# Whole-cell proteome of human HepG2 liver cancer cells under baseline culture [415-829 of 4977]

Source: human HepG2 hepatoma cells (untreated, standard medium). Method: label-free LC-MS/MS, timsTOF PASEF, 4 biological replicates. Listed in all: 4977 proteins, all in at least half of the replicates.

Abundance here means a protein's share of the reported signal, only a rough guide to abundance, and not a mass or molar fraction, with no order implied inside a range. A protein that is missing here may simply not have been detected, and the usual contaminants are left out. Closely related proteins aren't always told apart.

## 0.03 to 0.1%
Putative protein-lysine deacylase ABHD14B (ABHD14B)
3-ketoacyl-CoA thiolase, mitochondrial (ACAA2)
Fatty acid CoA ligase Acsl3 (ACSL3)
Long-chain-fatty-acid--CoA ligase 4 (ACSL4)
Aminoacylase-1 (ACY1)
Acireductone dioxygenase (ADI1)
Activator of 90 kDa heat shock protein ATPase homolog 1 (AHSA1)
Aminoacyl tRNA synthase complex-interacting multifunctional protein 1 (AIMP1)
Adenylate kinase 4, mitochondrial (AK4)
Aldo-keto reductase family 1 member A1 (AKR1A1)
Ankyrin repeat and SAM domain-containing protein 1A (ANKS1A)
Acylamino-acid-releasing enzyme (APEH)
Tether containing UBX domain for GLUT4 (ASPSCR1)
Copper transport protein ATOX1 (ATOX1)
Sarcoplasmic/endoplasmic reticulum calcium ATPase 2 (ATP2A2)
ATP synthase F(0) complex subunit g, mitochondrial (ATP5MG)
ATP synthase peripheral stalk subunit b, mitochondrial (ATP5PB)
V-type proton ATPase catalytic subunit A (ATP6V1A)
BRCA2 and CDKN1A-interacting protein (BCCIP)
2-oxoisovalerate dehydrogenase subunit beta, mitochondrial (BCKDHB)
Bcl-2-associated transcription factor 1 (BCLAF1)
BolA-like protein 2 (BOLA2)
Transcription factor BTF3 homolog 4 (BTF3L4)
eIF5-mimic protein 2 (BZW1)
Calcyclin-binding protein (CACYBP)
Caprin-1 (CAPRIN1)
F-actin-capping protein subunit alpha-2 (CAPZA2)
F-actin-capping protein subunit beta (CAPZB)
Catalase (CAT)
Coiled-coil and C2 domain-containing protein 1B (CC2D1B)
Cell division cycle and apoptosis regulator protein 1 (CCAR1)
Cell cycle and apoptosis regulator protein 2 (CCAR2)
Cyclin-dependent kinase 7 (CDK7)
Protein CDV3 homolog (CDV3)
Cocaine esterase (CES2)
Anamorsin (CIAPIN1)
Cytoskeleton-associated protein 4 (CKAP4)
Chloride intracellular channel protein 4 (CLIC4)
Cytosolic non-specific dipeptidase (CNDP2)
Calponin-2 (CNN2)
Calponin-3 (CNN3)
2',3'-cyclic-nucleotide 3'-phosphodiesterase (CNP)
Protein canopy homolog 2 (CNPY2)
Coatomer subunit alpha (COPA)
Coatomer subunit beta (COPB1)
Coatomer subunit beta' (COPB2)
Coatomer subunit epsilon (COPE)
Coatomer subunit gamma-1 (COPG1)
Coronin-1C (CORO1C)
Cleavage and polyadenylation specificity factor subunit 6 (CPSF6)
Cysteine-rich protein 1 (CRIP1)
Quinone oxidoreductase (CRYZ)
Casein kinase II subunit alpha (CSNK2A1)
Catenin beta-1 (CTNNB1)
Cathepsin B (CTSB)
Cytochrome b5 type B (CYB5B)
Cytochrome c1, heme protein, mitochondrial (CYC1)
DAZ-associated protein 1 (DAZAP1)
L-xylulose reductase (DCXR)
DNA damage-binding protein 1 (DDB1)
Dolichyl-diphosphooligosaccharide--protein glycosyltransferase 48 kDa subunit (DDOST)
Probable ATP-dependent RNA helicase DDX17 (DDX17)
Nucleolar RNA helicase 2 (DDX21)
ATP-dependent RNA helicase DHX15 (DHX15)
ATP-dependent RNA helicase A (DHX9)
Dihydrolipoyl dehydrogenase, mitochondrial (DLD)
DnaJ homolog subfamily A member 1 (DNAJA1)
DnaJ homolog subfamily B member 1 (DNAJB1)
DnaJ homolog subfamily B member 11 (DNAJB11)
Dipeptidyl peptidase 3 (DPP3)
Protein dpy-30 homolog (DPY30)
Destrin (DSTN)
Dual specificity protein phosphatase 9 (DUSP9)
Dynein light chain 1, cytoplasmic (DYNLL1)
Delta(3,5)-Delta(2,4)-dienoyl-CoA isomerase, mitochondrial (ECH1)
Eukaryotic translation initiation factor 2 subunit 2 (EIF2S2)
Eukaryotic translation initiation factor 2 subunit 3 (EIF2S3)
Eukaryotic translation initiation factor 3 subunit A (EIF3A)
Eukaryotic translation initiation factor 3 subunit B (EIF3B)
Eukaryotic translation initiation factor 3 subunit C-like protein (EIF3CL)
Eukaryotic translation initiation factor 3 subunit D (EIF3D)
Eukaryotic translation initiation factor 3 subunit F (EIF3F)
Eukaryotic translation initiation factor 3 subunit H (EIF3H)
Eukaryotic translation initiation factor 3 subunit I (EIF3I)
Eukaryotic translation initiation factor 3 subunit J (EIF3J)
Eukaryotic translation initiation factor 3 subunit M (EIF3M)
ELAV-like protein 1 (ELAVL1)
Epoxide hydrolase 1 (EPHX1)
Bifunctional glutamate/proline--tRNA ligase (EPRS1)
RNA-binding protein EWS (EWSR1)
Ezrin (EZR)
Fatty acid-binding protein 5 (FABP5)
FAST kinase domain-containing protein 5, mitochondrial (FASTKD5)
rRNA 2'-O-methyltransferase fibrillarin (FBL)
NADPH:adrenodoxin oxidoreductase, mitochondrial (FDXR)
Peptidyl-prolyl cis-trans isomerase FKBP1A (FKBP1A)
Fascin (FSCN1)
Ras GTPase-activating protein-binding protein 2 (G3BP2)
Glucose-6-phosphate 1-dehydrogenase (G6PD)
Guanidinoacetate N-methyltransferase (GAMT)
GRIP and coiled-coil domain-containing protein 2 (GCC2)
Glyoxalase domain-containing protein 4 (GLOD4)
Glutaredoxin-1 (GLRX)
Glutaredoxin-3 (GLRX3)
Glutaredoxin-related protein 5, mitochondrial (GLRX5)
Glutaminase kidney isoform, mitochondrial (GLS)
GDP-mannose 4,6 dehydratase (GMDS)
Glia maturation factor beta (GMFB)
Golgi reassembly-stacking protein 2 (GORASP2)
Alanine aminotransferase 2 (GPT2)
Glyoxylate reductase/hydroxypyruvate reductase (GRHPR)
Glutathione synthetase (GSS)
Histone H4 (H4C1)
Hydroxyacyl-coenzyme A dehydrogenase, mitochondrial (HADH)
Trifunctional enzyme subunit beta, mitochondrial (HADHB)
Histidine--tRNA ligase, cytoplasmic (HARS1)
Probable helicase with zinc finger domain (HELZ)
HLA class I histocompatibility antigen, A alpha chain (HLA-A)
Histamine N-methyltransferase (HNMT)
Heterogeneous nuclear ribonucleoprotein D-like (HNRNPDL)
Heterogeneous nuclear ribonucleoprotein H3 (HNRNPH3)
Protein Hook homolog 1 (HOOK1)
4-hydroxyphenylpyruvate dioxygenase (HPD)
Peroxisomal multifunctional enzyme type 2 (HSD17B4)
Hydroxysteroid dehydrogenase-like protein 2 (HSDL2)
Isocitrate dehydrogenase [NADP], mitochondrial (IDH2)
Integrin beta-1 (ITGB1)
Inosine triphosphate pyrophosphatase (ITPA)
Lysine--tRNA ligase (KARS1)
KH domain-containing, RNA-binding, signal transduction-associated protein 1 (KHDRBS1)
Cytosol aminopeptidase (LAP3)
Mitochondrial proton/calcium exchanger protein (LETM1)
Acyl-protein thioesterase 1 (LYPLA1)
MAP kinase-activating death domain protein (MADD)
Microtubule-associated protein 4 (MAP4)
Methionine--tRNA ligase, cytoplasmic (MARS1)
DNA replication licensing factor MCM3 (MCM3)
DNA replication licensing factor MCM4 (MCM4)
LRP chaperone MESD (MESD)
3-mercaptopyruvate sulfurtransferase (MPST)
Large ribosomal subunit protein bL12m (MRPL12)
S-methyl-5'-thioadenosine phosphorylase (MTAP)
Myotrophin (MTPN)
N-alpha-acetyltransferase 15, NatA auxiliary subunit (NAA15)
N-alpha-acetyltransferase 50 (NAA50)
Asparagine--tRNA ligase, cytoplasmic (NARS1)
NADH dehydrogenase [ubiquinone] 1 alpha subcomplex subunit 5 (NDUFA5)
NADH-ubiquinone oxidoreductase 75 kDa subunit, mitochondrial (NDUFS1)
Protein NipSnap homolog 1 (NIPSNAP1)
Glycylpeptide N-tetradecanoyltransferase 1 (NMT1)
Nucleolar and coiled-body phosphoprotein 1 (NOLC1)
28S rRNA (cytosine(4447)-C(5))-methyltransferase (NOP2)
Puromycin-sensitive aminopeptidase (NPEPPS)
Nucleoplasmin-3 (NPM3)
Cleavage and polyadenylation specificity factor subunit 5 (NUDT21)
ADP-sugar pyrophosphatase (NUDT5)
Nuclear transport factor 2 (NUTF2)
Ubiquitin thioesterase OTUB1 (OTUB1)
Polyadenylate-binding protein 1 (PABPC1)
Polyadenylate-binding protein 4 (PABPC4)
Polyadenylate-binding protein 2 (PABPN1)
Protein kinase C and casein kinase substrate in neurons protein 3 (PACSIN3)
Platelet-activating factor acetylhydrolase IB subunit alpha1 (PAFAH1B3)
Pterin-4-alpha-carbinolamine dehydratase (PCBD1)
Programmed cell death protein 5 (PDCD5)
Pyruvate dehydrogenase E1 component subunit beta, mitochondrial (PDHB)
Pyridoxal-dependent decarboxylase domain-containing protein 1 (PDXDC1)
6-phosphogluconolactonase (PGLS)
Phosphoglucomutase-1 (PGM1)
Pleckstrin homology-like domain family B member 2 (PHLDB2)
Plectin (PLEC)
Perilipin-2 (PLIN2)
Plastin-3 (PLS3)
Serum paraoxonase/arylesterase 2 (PON2)
Ribonucleases P/MRP protein subunit POP1 (POP1)
NADPH--cytochrome P450 reductase (POR)
Peptidyl-prolyl cis-trans isomerase D (PPID)
Peptidyl-prolyl cis-trans isomerase F, mitochondrial (PPIF)
Protein phosphatase 1G (PPM1G)
Serine/threonine-protein phosphatase 2A 65 kDa regulatory subunit A alpha isoform (PPP2R1A)
Palmitoyl-protein thioesterase 1 (PPT1)
Peroxiredoxin-4 (PRDX4)
Protein arginine N-methyltransferase 1 (PRMT1)
Serine/threonine-protein kinase PRP4 homolog (PRP4K)
Pre-mRNA-processing factor 19 (PRPF19)
Proteasome subunit alpha type-3 (PSMA3)
Proteasome subunit beta type-2 (PSMB2)
Proteasome subunit beta type-4 (PSMB4)
Proteasome subunit beta type-5 (PSMB5)
26S proteasome regulatory subunit 4 (PSMC1)
26S proteasome regulatory subunit 7 (PSMC2)
26S proteasome regulatory subunit 6B (PSMC4)
26S proteasome regulatory subunit 8 (PSMC5)
26S proteasome regulatory subunit 10B (PSMC6)
26S proteasome non-ATPase regulatory subunit 11 (PSMD11)
26S proteasome non-ATPase regulatory subunit 2 (PSMD2)
26S proteasome non-ATPase regulatory subunit 6 (PSMD6)
26S proteasome non-ATPase regulatory subunit 7 (PSMD7)
Proteasome activator complex subunit 3 (PSME3)
Phosphoserine phosphatase (PSPH)
Poly(U)-binding-splicing factor PUF60 (PUF60)
Glycogen phosphorylase, brain form (PYGB)
Nicotinate-nucleotide pyrophosphorylase [carboxylating] (QPRT)
Ras-related protein Rab-7a (RAB7A)
Ras-related C3 botulinum toxin substrate 1 (RAC1)
Ran GTPase-activating protein 1 (RANGAP1)
Arginine--tRNA ligase, cytoplasmic (RARS1)
RNA-binding protein 3 (RBM3)
RNA-binding protein 39 (RBM39)
RNA-binding protein 8A (RBM8A)
Reticulocalbin-2 (RCN2)
Transforming protein RhoA (RHOA)
Ribonuclease inhibitor (RNH1)
Roundabout homolog 1 (ROBO1)
Rho-associated protein kinase 1 (ROCK1)
Large ribosomal subunit protein uL13 (RPL13A)
Large ribosomal subunit protein eL20 (RPL18A)
Large ribosomal subunit protein eL31 (RPL31)
Dolichyl-diphosphooligosaccharide--protein glycosyltransferase subunit 1 (RPN1)
Dolichyl-diphosphooligosaccharide--protein glycosyltransferase subunit 2 (RPN2)
Ribosomal protein S6 kinase alpha-3 (RPS6KA3)
Small ribosomal subunit protein uS4 (RPS9)
Ribonucleoside-diphosphate reductase large subunit (RRM1)
Reticulon-4 (RTN4)
RuvB-like 1 (RUVBL1)
SUMO-activating enzyme subunit 1 (SAE1)
Secernin-1 (SCRN1)
Splicing regulator SDE2 (SDE2)
45 kDa calcium-binding protein (SDF4)
Succinate dehydrogenase [ubiquinone] flavoprotein subunit, mitochondrial (SDHA)
Protein SEC13 homolog (SEC13)
Protein transport protein Sec31A (SEC31A)
Splicing factor 1 (SF1)
Splicing factor 3A subunit 1 (SF3A1)
Splicing factor 3A subunit 3 (SF3A3)
Splicing factor 3B subunit 2 (SF3B2)
Splicing factor 3B subunit 3 (SF3B3)
Neutral amino acid transporter B(0) (SLC1A5)
ADP/ATP translocase 2 (SLC25A5)
U5 small nuclear ribonucleoprotein 200 kDa helicase (SNRNP200)
U1 small nuclear ribonucleoprotein 70 kDa (SNRNP70)
Small nuclear ribonucleoprotein-associated proteins B and B' (SNRPB)
NHP2-like protein 1 (SNU13)
Superoxide dismutase [Mn], mitochondrial (SOD2)
Sorbitol dehydrogenase (SORD)
Sepiapterin reductase (SPR)
Signal recognition particle 14 kDa protein (SRP14)
Signal recognition particle subunit SRP72 (SRP72)
Translocon-associated protein subunit delta (SSR4)
FACT complex subunit SSRP1 (SSRP1)
Stomatin-like protein 2, mitochondrial (STOML2)
Serine-threonine kinase receptor-associated protein (STRAP)
Succinate--CoA ligase [ADP/GDP-forming] subunit alpha, mitochondrial (SUCLG1)
Sulfotransferase 2A1 (SULT2A1)
FACT complex subunit SPT16 (SUPT16H)
TATA-binding protein-associated factor 2N (TAF15)
TAR DNA-binding protein 43 (TARDBP)
Threonine--tRNA ligase 1, cytoplasmic (TARS1)
TBC1 domain family member 2B (TBC1D2B)
Transferrin receptor protein 1 (TFRC)
Thyroid hormone receptor-associated protein 3 (THRAP3)
Tight junction protein 2 (TJP2)
Talin-1 (TLN1)
Transmembrane emp24 domain-containing protein 10 (TMED10)
Tripeptidyl-peptidase 1 (TPP1)
Nucleoprotein TPR (TPR)
E3 ubiquitin/ISG15 ligase TRIM25 (TRIM25)
Tubulin alpha-4A chain (TUBA4A)
Tubulin beta-3 chain (TUBB3)
Thioredoxin domain-containing protein 12 (TXNDC12)
Thioredoxin domain-containing protein 17 (TXNDC17)
Thioredoxin-like protein 1 (TXNL1)
Splicing factor U2AF 35 kDa subunit (U2AF1)
Splicing factor U2AF 65 kDa subunit (U2AF2)
SUMO-activating enzyme subunit 2 (UBA2)
Ubiquitin-conjugating enzyme E2 N (UBE2N)
UDP-glucose:glycoprotein glucosyltransferase 1 (UGGT1)
UTP--glucose-1-phosphate uridylyltransferase (UGP2)
Ubiquitin carboxyl-terminal hydrolase 14 (USP14)
Ubiquitin carboxyl-terminal hydrolase 5 (USP5)
Vesicle-associated membrane protein-associated protein A (VAPA)
Valine--tRNA ligase (VARS1)
Non-selective voltage-gated ion channel VDAC3 (VDAC3)
Vacuolar protein sorting-associated protein VTA1 homolog (VTA1)
Tryptophan--tRNA ligase, cytoplasmic (WARS1)
Exportin-1 (XPO1)
5'-3' exoribonuclease 2 (XRN2)
Tyrosine--tRNA ligase, cytoplasmic (YARS1)
Zyxin (ZYX)

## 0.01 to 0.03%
Apoptotic chromatin condensation inducer in the nucleus (ACIN1)
Peroxisomal acyl-coenzyme A oxidase 1 (ACOX1)
Actin-related protein 2 (ACTR2)
Proteasomal ubiquitin receptor ADRM1 (ADRM1)
Neuroblast differentiation-associated protein AHNAK (AHNAK)
Apoptosis-inducing factor 1, mitochondrial (AIFM1)
GTP:AMP phosphotransferase AK3, mitochondrial (AK3)
A-kinase anchor protein 13 (AKAP13)
4-trimethylaminobutyraldehyde dehydrogenase (ALDH9A1)
Acidic leucine-rich nuclear phosphoprotein 32 family member E (ANP32E)
Annexin A11 (ANXA11)
DNA repair nuclease/redox regulator APEX1 (APEX1)
Apolipoprotein E (APOE)
Actin-related protein 2/3 complex subunit 1B (ARPC1B)
Sodium/potassium-transporting ATPase subunit beta-1 (ATP1B1)
Sodium/potassium-transporting ATPase subunit beta-3 (ATP1B3)
Ataxin-2-like protein (ATXN2L)
BAG family molecular chaperone regulator 2 (BAG2)
Apoptosis regulator BAX (BAX)
Caldesmon (CALD1)
Cullin-associated NEDD8-dissociated protein 1 (CAND1)
Carbonyl reductase [NADPH] 1 (CBR1)
Cysteine and histidine-rich domain-containing protein 1 (CHORDC1)
COP9 signalosome complex subunit 8 (COPS8)
Coatomer subunit zeta-1 (COPZ1)
Cytochrome c oxidase subunit 6A1, mitochondrial (COX6A1)
Complexin-2 (CPLX2)
Cold shock domain-containing protein E1 (CSDE1)
Casein kinase II subunit beta (CSNK2B)
Src substrate cortactin (CTTN)
Cytochrome c (CYCS)
Drebrin (DBN1)
Dynactin subunit 2 (DCTN2)
dCTP pyrophosphatase 1 (DCTPP1)
N(G),N(G)-dimethylarginine dimethylaminohydrolase 1 (DDAH1)
ATP-dependent RNA helicase DDX3X (DDX3X)
Probable ATP-dependent RNA helicase DDX6 (DDX6)
H/ACA ribonucleoprotein complex subunit DKC1 (DKC1)
Dihydrolipoyllysine-residue succinyltransferase component of 2-oxoglutarate dehydrogenase complex, mitochondrial (DLST)
Enoyl-CoA delta isomerase 1, mitochondrial (ECI1)
Eukaryotic translation initiation factor 3 subunit E (EIF3E)
Eukaryotic initiation factor 4A-III (EIF4A3)
Eukaryotic translation initiation factor 5 (EIF5)
Eukaryotic translation initiation factor 5B (EIF5B)
Elongin-C (ELOC)
Band 4.1-like protein 2 (EPB41L2)
Extended synaptotagmin-1 (ESYT1)
Ubiquitin-like FUBI-ribosomal protein eS30 fusion protein (FAU)
F-box only protein 2 (FBXO2)
Squalene synthase (FDFT1)
GMP synthase [glutamine-hydrolyzing] (GMPS)
Eukaryotic peptide chain release factor GTP-binding subunit ERF3B (GSPT2)
Histone H1.4 (H1-4)
Adenosine 5'-monophosphoramidase HINT2 (HINT2)
Hexokinase-2 (HK2)
Very-long-chain 3-oxoacyl-CoA reductase (HSD17B12)
Heat shock 70 kDa protein 4L (HSPA4L)
Insulin-like growth factor 1 receptor (IGF1R)
Insulin-like growth factor 2 mRNA-binding protein 3 (IGF2BP3)
Ras GTPase-activating-like protein IQGAP2 (IQGAP2)
Integrin alpha-2 (ITGA2)
Jupiter microtubule associated homolog 1 (JPT1)
Jupiter microtubule associated homolog 2 (JPT2)
DNA ligase 1 (LIG1)
Lon protease homolog, mitochondrial (LONP1)
Protein LSM12 (LSM12)
U6 snRNA-associated Sm-like protein LSm2 (LSM2)
U6 snRNA-associated Sm-like protein LSm5 (LSM5)
Putative RNA-binding protein Luc7-like 2 (LUC7L2)
Mannosyl-oligosaccharide 1,2-alpha-mannosidase IA (MAN1A1)
Mitogen-activated protein kinase 1 (MAPK1)
Methylcrotonoyl-CoA carboxylase beta chain, mitochondrial (MCCC2)
Mitochondrial carrier homolog 2 (MTCH2)
Myeloid-derived growth factor (MYDGF)
Protein NDRG3 (NDRG3)
Nuclear pore complex protein Nup155 (NUP155)
2-oxoglutarate dehydrogenase complex component E1 (OGDH)
Protein kinase C and casein kinase substrate in neurons protein 2 (PACSIN2)
Serine/threonine-protein kinase PAK 2 (PAK2)
Bifunctional 3'-phosphoadenosine 5'-phosphosulfate synthase 1 (PAPSS1)
Programmed cell death protein 6 (PDCD6)
Pyridoxal kinase (PDXK)
Prefoldin subunit 2 (PFDN2)
Prefoldin subunit 5 (PFDN5)
Phosphoacetylglucosamine mutase (PGM3)
Prohibitin 1 (PHB1)
Purine nucleoside phosphorylase (PNP)
Protein phosphatase 1 regulatory subunit 7 (PPP1R7)
Proteasome subunit alpha type-4 (PSMA4)
Proteasome subunit beta type-3 (PSMB3)
26S proteasome non-ATPase regulatory subunit 13 (PSMD13)
Proteasome inhibitor PI31 subunit (PSMF1)
Paraspeckle component 1 (PSPC1)
Ras-related protein Rab-14 (RAB14)
Histone-binding protein RBBP7 (RBBP7)
Large ribosomal subunit protein eL32 (RPL32)
Large ribosomal subunit protein eL36 (RPL36)
RNA-splicing ligase RtcB homolog (RTCB)
RuvB-like 2 (RUVBL2)
Small COPII coat GTPase SAR1A (SAR1A)
SAP domain-containing ribonucleoprotein (SARNP)
Sec1 family domain-containing protein 1 (SCFD1)
Sterol carrier protein 2 (SCP2)
Protein transport protein Sec23A (SEC23A)
Septin-2 (SEPTIN2)
Splicing factor 3B subunit 1 (SF3B1)
14-3-3 protein sigma (SFN)
Small glutamine-rich tetratricopeptide repeat-containing protein alpha (SGTA)
Sorting nexin-5 (SNX5)
Single-stranded DNA-binding protein, mitochondrial (SSBP1)
Succinate--CoA ligase [GDP-forming] subunit beta, mitochondrial (SUCLG2)
Protein SGT1 homolog (SUGT1)
Tubulin-folding cofactor B (TBCB)
Transmembrane emp24 domain-containing protein 9 (TMED9)
Mitochondrial import receptor subunit TOM34 (TOMM34)
Tropomyosin alpha-3 chain (TPM3)
Multifunctional methyltransferase subunit TRM112-like protein (TRMT112)
Translin (TSN)
Thiosulfate sulfurtransferase (TST)
Thioredoxin reductase 1, cytoplasmic (TXNRD1)
Ubiquitin-conjugating enzyme E2 K (UBE2K)
Cytochrome b-c1 complex subunit 7 (UQCRB)
Uroporphyrinogen decarboxylase (UROD)
Ubiquitin carboxyl-terminal hydrolase 7 (USP7)
Ribosome biogenesis protein WDR12 (WDR12)
Zinc finger CCHC domain-containing protein 8 (ZCCHC8)